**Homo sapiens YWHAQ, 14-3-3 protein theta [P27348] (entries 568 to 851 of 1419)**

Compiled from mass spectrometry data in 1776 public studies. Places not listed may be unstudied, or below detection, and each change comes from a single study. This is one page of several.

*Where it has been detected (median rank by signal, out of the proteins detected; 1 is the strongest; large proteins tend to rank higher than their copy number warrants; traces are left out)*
- hepatic stellate cells; #450 of 6400 (1 study)
- tumor; #440 of 6200 (1 study)
- monocytes; #300 of 2900 (4 studies, 190 to 640)
- placental villi (Homo sapiens with Zika virus); #320 of 3200 (1 study)
- brown adipocytes; #310 of 3100 (1 study)
- retina; #360 of 4100 (2 studies, 92 to 630)
- cerebral cortex; #390 of 4600 (6 studies, 160 to 850)
- HFFF-TERT fibroblasts; #470 of 6900 (2 studies, 360 to 580)
- induced hepatocytes; #440 of 5900 (1 study)
- Patu-T cells; #300 of 2800 (1 study)
- skeletal muscle myotubes; #340 of 3400 (2 studies, 190 to 480)
- olfactory mucosa; #330 of 3300 (1 study)
- OE33 cells; #390 of 4600 (2 studies, 310 to 460)
- adrenal gland; #460 of 6300 (3 studies, 220 to 840)
- peripheral blood leukemia cells; #430 of 5600 (3 studies, 380 to 670)
- HUVEC-CS cells; #440 of 5900 (1 study)
- skin; #310 of 2900 (13 studies, middle half 270 to 420)
- colon; #380 of 4300 (8 studies, middle half 270 to 600)
- GP2d cells; #460 of 6200 (1 study)
- oral squamous cell carcinoma; #390 of 4600 (1 study)
- ocular surface; #230 of 1600 (1 study)
- urinary bladder; #320 of 3100 (2 studies, 270 to 380)
- 3D intestinal model; #190 of 1100 (1 study)
- UPMM3 cells; #330 of 3200 (1 study)
- osteoblasts; #500 of 7100 (1 study)
- striatum; #170 of 840 (1 study)
- pancreatic tumor epithelium; #330 of 3200 (1 study)
- prostate tumor xenograft; #230 of 1500 (1 study)
- OCI-AML5 cells; #460 of 5900 (1 study)
- sweat; #180 of 920 (2 studies)
- endothelial cells; #400 of 4300 (1 study)
- Huh7 cells (Homo sapiens with SARS coronavirus); #480 of 6500 (1 study)
- lymph node; #270 of 2000 (1 study)
- thyroid gland; #380 of 4000 (3 studies, 140 to 430)
- UMRC-2 cells; #300 of 2400 (1 study)
- lung adenocarcinoma cells; #460 of 5600 (3 studies, 150 to 580)
- UPMD2 cells; #340 of 3200 (1 study)
- AGS cells; #440 of 5300 (3 studies, 330 to 460)
- 3D intestinal model (Homo sapiens with Entamoeba histolytica); #220 of 1200 (1 study)
- oocytes; #270 of 1900 (1 study)
- appendix; #280 of 2000 (1 study)
- cerebellar white matter; #180 of 890 (1 study)
- right atrium; #450 of 5200 (2 studies, 440 to 460)
- sperm; #320 of 2600 (9 studies, middle half 260 to 450)
- pleura; #460 of 5500 (1 study)
- C3A cells; #370 of 3400 (1 study)
- dorsal subventricular zone; #170 of 770 (1 study)
- lateral ganglionic eminence; #170 of 770 (1 study)
- 786-O cells; #250 of 1600 (3 studies, 97 to 280)
- exocrine pancreas; #480 of 5800 (2 studies, 200 to 760)
- breast tumor; #360 of 3200 (7 studies, 47 to 780)
- UT-7 cells; #480 of 5900 (1 study)
- HaCaT cells; #300 of 2300 (10 studies, middle half 200 to 400)
- H226 cells; #360 of 3100 (1 study)
- embryonic stem cells; #540 of 7100 (6 studies, 240 to 1000)
- iPS cells; #370 of 3400 (5 studies, 320 to 510)
- KURAMOCHI cells; #450 of 5100 (1 study)
- glioblastoma tumor; #360 of 3100 (1 study)
- intestinal organoids; #220 of 1200 (2 studies, 82 to 360)
- JHOC-5 cells; #530 of 6900 (2 studies, 410 to 650)
- cultured breast cell line; #540 of 6900 (1 study)
- coronary artery endothelial cells; #360 of 3100 (3 studies, 59 to 440)
- C-28/I2 cells; #400 of 3800 (1 study)
- occipital artery; #420 of 4200 (1 study)
- interventricular septum; #480 of 5400 (1 study)
- exocrine pancreas parenchyma; #320 of 2500 (1 study)
- THP-1 cells (Homo sapiens with Semliki Forest virus); #460 of 4900 (1 study)
- Burkitt lymphoma tumor; #450 of 4900 (1 study)
- MDA-MB-231-LM2 cells; #490 of 5600 (1 study)
- seminal plasma; #180 of 780 (1 study)
- metastatic tumor; #300 of 2100 (1 study)
- LS1034 cells; #590 of 7900 (1 study)
- A431 cells; #520 of 6200 (4 studies, 100 to 1100)
- lymph node perfusate; #260 of 1500 (1 study)
- HFF-1 cells (Homo sapiens with Human betaherpesvirus 5); #480 of 5100 (1 study)
- ML-2 cells; #520 of 5800 (1 study)
- left atrium; #490 of 5300 (1 study)
- UPMM2 cells; #370 of 3000 (1 study)
- colon organoids; #390 of 3300 (3 studies, 72 to 580)
- spleen; #390 of 3200 (1 study)
- NCI-H1568 cells; #580 of 7200 (1 study)
- endometrial stromal cells; #240 of 1300 (1 study)
- HepaRG cells; #330 of 2200 (3 studies, 110 to 700)
- CD4+CCR6+ T cells; #490 of 5000 (1 study)
- 92-1 cells; #380 of 2900 (1 study)
- Hs68 cells; #240 of 1200 (1 study)
- neutrophils; #380 of 3000 (4 studies, 330 to 550)
- iris; #370 of 2800 (1 study)
- WM-266-4 cells; #350 of 2500 (1 study)
- OVSAHO cells; #500 of 5000 (1 study)
- AML cells; #540 of 5800 (4 studies, 310 to 1200)
- epiretinal membrane; #240 of 1200 (1 study)
- iPSC-derived neuronal cells; #620 of 7600 (1 study)
- QH cells; #420 of 3500 (1 study)
- SNU-423 cells; #580 of 6600 (1 study)
- circulating osteoprogenitor cells; #380 of 2900 (1 study)
- SET-2 cells; #550 of 5900 (1 study)
- craniopharyngioma; #430 of 3600 (1 study)
- MDA-MB-435 cells; #320 of 2000 (1 study)
- HFE145 cells; #360 of 2400 (1 study)
- prefrontal cortex; #290 of 1600 (3 studies, 260 to 380)
- iPSC-derived neural stem cells (Homo sapiens with Zika virus); #280 of 1500 (1 study)
- SW1990 cells; #610 of 7000 (1 study)
- cardiac microtissue; #420 of 3300 (1 study)
- left ventricle; #520 of 5000 (3 studies, 470 to 760)
- peripheral blood mononuclear cells; #560 of 5900 (5 studies, 160 to 1200)
- gingival crevicular fluid (Homo sapiens with microbial community); #360 of 2500 (1 study)
- OV231 cells; #620 of 7200 (1 study)
- CD3+ T cells; #410 of 3100 (1 study)
- Expi293F cells; #430 of 3400 (1 study)
- temporal artery; #480 of 4200 (1 study)
- BT-549 cells; #570 of 5900 (4 studies, 140 to 1500)
- internal thoracic artery endothelial cells; #400 of 3000 (1 study)
- KM12 cells; #550 of 5500 (2 studies, 390 to 710)
- RD cells (Homo sapiens with Enterovirus A71); #380 of 2600 (1 study)
- regulatory T cells; #420 of 3100 (1 study)
- HFFF-TERT fibroblasts (Homo sapiens with Human betaherpesvirus 5); #630 of 7000 (2 studies, 190 to 1100)
- kidney; #410 of 3000 (9 studies, middle half 390 to 700)
- podocytes; #390 of 2700 (2 studies, 280 to 500)
- premotor cortex; #460 of 3700 (1 study)
- testis; #470 of 3900 (2 studies, 200 to 740)
- HaCaT cells (Homo sapiens with Human alphaherpesvirus 1); #580 of 5800 (1 study)
- BT-20 cells; #590 of 6000 (2 studies, 380 to 800)
- 1BR3-hTERT cells; #660 of 7400 (1 study)
- umbilical artery; #170 of 500 (1 study)
- pancreatic islets; #520 of 4700 (3 studies, 330 to 1000)
- AC16 cells (Homo sapiens with Severe acute respiratory syndrome coronavirus 2); #510 of 4400 (1 study)
- outer annulus fibrosus; #300 of 1500 (1 study)
- semen; #280 of 1300 (2 studies, 250 to 300)
- PEO1 cells; #620 of 6300 (1 study)
- pancreas; #470 of 3600 (6 studies, 380 to 1500)
- skin tumor; #470 of 3500 (2 studies, 360 to 570)
- cultured adipocytes; #610 of 6000 (1 study)
- right ventricle myocardium; #410 of 2600 (1 study)
- pancreatic tumor stroma; #350 of 1900 (1 study)
- kidney cortex; #550 of 4600 (2 studies, 380 to 710)
- sonicate fluid; #350 of 1900 (2 studies, 200 to 490)
- dental pulp; #240 of 870 (1 study)
- H441 cells; #700 of 7600 (3 studies, 280 to 850)
- stem cell-derived cerebral organoids; #610 of 5600 (1 study)
- monocyte-derived dendritic cells; #380 of 2100 (1 study)
- bladder cancer cell lines; #570 of 4900 (1 study)
- medial ganglionic eminence; #230 of 760 (1 study)
- monocyte-derived macrophages; #540 of 4300 (9 studies, middle half 500 to 840)
- valve interstitial cells; #720 of 7600 (1 study)
- duodenum; #300 of 1300 (2 studies, 150 to 460)
- Purkinje cells; #490 of 3400 (1 study)
- SiHa cells (Homo sapiens with Human papillomavirus type 16); #520 of 3900 (1 study)
- conventional CD4+ T cells; #460 of 3000 (1 study)
- upper respiratory tract swabs (Homo sapiens with Severe acute respiratory syndrome coronavirus 2); #290 of 1200 (1 study)
- NCI-H23 cells; #620 of 5400 (2 studies, 47 to 1200)
- saliva (microbial community with Homo sapiens); #280 of 1100 (1 study)
- pancreatic stroma; #380 of 2000 (1 study)
- iPSC-derived microglia; #590 of 4800 (4 studies, 440 to 790)
- acute myeloid leukemia cells; #560 of 4300 (1 study)
- fibroblastic foci; #380 of 2000 (2 studies, 310 to 460)
- NCI-H292 cells; #390 of 2000 (1 study)
- visceral adipose tissue; #410 of 2300 (3 studies, 250 to 540)
- motor cortex; #480 of 3000 (1 study)
- mitral valve; #380 of 1900 (2 studies, 370 to 380)
- glomeruli; #300 of 1200 (4 studies, 87 to 520)
- white blood cells; #400 of 2100 (2 studies, 160 to 660)
- ovarian carcinoma; #590 of 4400 (1 study)
- THP-1 macrophages (Homo sapiens with Vaccinia virus); #760 of 7200 (1 study)
- limbal epithelial stem cells; #580 of 4100 (1 study)
- KMS-34 cells; #620 of 4700 (1 study)
- OKF6/TERT1 cells; #590 of 4100 (1 study)
- glomerulus; #370 of 1600 (6 studies, 260 to 1500)
- tumor-associated macrophages; #630 of 4700 (2 studies, 460 to 800)
- astrocytes (Homo sapiens with Severe acute respiratory syndrome coronavirus 2); #690 of 5600 (1 study)
- TEX cells; #760 of 6800 (1 study)
- infected red blood cells (Plasmodium falciparum with Homo sapiens); #400 of 1900 (1 study)
- pancreatic ductal adenocarcinoma cells; #350 of 1400 (1 study)
- MDA-MB-415 cells; #590 of 4000 (1 study)
- dermal microvascular endothelial cells; #760 of 6700 (2 studies, 690 to 830)
- intestine; #450 of 2400 (2 studies, 370 to 540)
- cervical squamous cell carcinoma cells; #740 of 6300 (1 study)
- iPSC-derived endothelial cells; #760 of 6700 (1 study)
- peripheral blood AML blasts; #690 of 5500 (1 study)
- bone marrow stromal cells; #500 of 2800 (2 studies, 130 to 870)
- LNCaP-abl cells; #410 of 1900 (1 study)
- sputum; #400 of 1800 (3 studies, 280 to 830)
- red blood cells; #240 of 620 (6 studies, 160 to 290)
- kidney tubulointerstitium; #780 of 6800 (1 study)
- right atrial appendage; #600 of 3900 (1 study)
- uterosacral ligament; #280 of 870 (1 study)
- hepatocyte spheroids; #540 of 3200 (3 studies, 510 to 1200)
- sensorimotor cortex; #550 of 3200 (1 study)
- pericytes; #780 of 6500 (1 study)
- monocytes (Homo sapiens with Zika virus); #520 of 2800 (1 study)
- RC-K8 cells; #860 of 7800 (1 study)
- kidney tubules; #690 of 5000 (1 study)
- medulloblastoma tumor; #890 of 8300 (1 study)
- cardiac fibroblasts; #560 of 3200 (2 studies, 330 to 780)
- BPH1 cells; #390 of 1600 (1 study)
- middle temporal gyrus; #570 of 3200 (1 study)
- Hs 578T cells; #750 of 5600 (2 studies, 640 to 860)
- CHLA-266 cells; #530 of 2700 (1 study)
- dermis; #480 of 2300 (3 studies, 320 to 720)
- trigeminal ganglion; #490 of 2300 (1 study)
- nucleus pulposus; #300 of 830 (1 study)
- bile duct; #540 of 2800 (2 studies, 140 to 940)
- mature scar; #390 of 1400 (1 study)
- meningioma; #340 of 1100 (3 studies, 110 to 360)
- proximal tubular epithelial cells; #830 of 6400 (1 study)
- HCCLM3 cells; #800 of 5800 (1 study)
- sural nerve; #320 of 920 (1 study)
- air-liquid interface bronchial epithelial cultures (Homo sapiens with Rhinovirus C); #460 of 1900 (1 study)
- iPSC-derived astrocytes; #870 of 6800 (3 studies, 510 to 2900)
- subcutaneous adipose tissue; #590 of 3100 (4 studies, 300 to 1400)
- intracellular in epithelial cells (Pseudomonas aeruginosa with Homo sapiens); #690 of 4200 (1 study)
- myocardium; #560 of 2800 (1 study)
- glioblastoma stem cells; #580 of 2900 (2 studies, 270 to 890)
- abdominal aorta; #260 of 600 (1 study)
- SCC-25 cells; #610 of 3300 (1 study)
- heart; #640 of 3500 (4 studies, 270 to 1200)
- MO3.13 cells; #460 of 1800 (4 studies, 330 to 590)
- lung alveoli; #440 of 1700 (1 study)
- lens; #320 of 880 (2 studies, 310 to 330)
- colorectal adenoma; #790 of 5200 (2 studies, 610 to 960)
- CHME3 cells; #670 of 3800 (1 study)
- honeycomb cyst airway; #650 of 3500 (1 study)
- mammary gland; #340 of 950 (1 study)
- bone marrow plasma cells; #780 of 4900 (2 studies, 510 to 1000)
- NCI-H838 cells; #630 of 3100 (1 study)
- carotid artery; #390 of 1200 (2 studies, 160 to 630)
- adipocytes; #690 of 3700 (2 studies, 600 to 780)
- cytotrophoblast progenitor cells; #610 of 2900 (1 study)
- cervix; #240 of 460 (1 study)
- MEL202 R625G-DEG cells; #1000 of 7900 (1 study)
- left atrial appendage; #530 of 2200 (1 study)
- MCF7 and T47D cells; #990 of 7400 (1 study)
- lymphoblastoid cells; #690 of 3600 (2 studies, 320 to 1100)
- VM-Cub-1 cells; #560 of 2400 (1 study)
- B cells; #620 of 2900 (3 studies, 130 to 1300)
- heart left ventricle; #740 of 4000 (4 studies, 630 to 1700)
- HSC-6 cells; #670 of 3200 (1 study)
- rectal cancer; #740 of 4000 (1 study)
- saliva; #330 of 770 (7 studies, 39 to 640)
- SNU-C5 cells (Homo sapiens with Escherichia coli); #1100 of 9100 (1 study)
- mesangial cells; #990 of 6800 (1 study)
- SNU-C5 cells; #1100 of 8000 (1 study)
- nasal secretions; #450 of 1400 (1 study)
- WI-38 cells; #620 of 2500 (1 study)
- Hep3B2.1-7 cells; #1000 of 6600 (1 study)
- epithelium overlying fibroblastic foci; #620 of 2500 (1 study)
- liver; #840 of 4700 (21 studies, middle half 610 to 1100)
- inner limiting membrane; #320 of 670 (1 study)
- myospheres; #620 of 2500 (1 study)
- mural thrombus; #520 of 1700 (1 study)
- uterine fluid; #620 of 2400 (1 study)
- NUGC-4 cells; #610 of 2300 (1 study)
- astrocytes (Homo sapiens with Human immunodeficiency virus 1 with Severe acute respiratory syndrome coronavirus 2); #950 of 5600 (1 study)
- buccal epithelial cells; #270 of 440 (1 study)
- lung airway cells; #500 of 1500 (1 study)
- breast; #620 of 2300 (6 studies, 210 to 800)
- oral squamous cell carcinoma tissue; #540 of 1700 (1 study)
- carotid atherosclerotic plaque; #720 of 3000 (2 studies, 470 to 960)
- blood; #400 of 950 (3 studies, 290 to 710)
- VL-17A cells; #1000 of 6100 (1 study)
- epidermis; #590 of 2100 (4 studies, 70 to 1000)
- wound fluid; #360 of 750 (1 study)
- breast cell lines; #640 of 2300 (1 study)
- neural retina; #380 of 810 (1 study)
- small airway; #700 of 2600 (1 study)
- SW1463 cells; #1300 of 8600 (1 study)
- inner annulus fibrosus; #430 of 970 (1 study)
- distal colon; #550 of 1600 (1 study)
- IMR-90 cells; #1200 of 7500 (1 study)
- SCaBER cells; #1000 of 5400 (1 study)
- blood neutrophils; #870 of 3800 (9 studies, middle half 460 to 1000)
- hair shaft; #290 of 440 (1 study)
- Huh7 cells (Homo sapiens with MERS coronavirus); #1200 of 6900 (1 study)
- vertebra; #1100 of 5700 (1 study)
- K029A cells; #1200 of 6600 (1 study)
- cancer-associated fibroblasts; #1200 of 6700 (2 studies, 770 to 1600)
- breast milk; #320 of 460 (1 study)
- proximal colon; #580 of 1600 (1 study)
- muscle-tendon tissue; #810 of 3000 (1 study)
- Huh7 cells (Homo sapiens with Severe acute respiratory syndrome coronavirus 2); #1100 of 5900 (2 studies, 1100 to 1200)
- surgical drain fluid; #610 of 1700 (1 study)
- osteosarcoma cells; #1300 of 7100 (1 study)
- blood plasma; #420 of 780 (2 studies, 240 to 600)
- MKN45 cells; #740 of 2400 (1 study)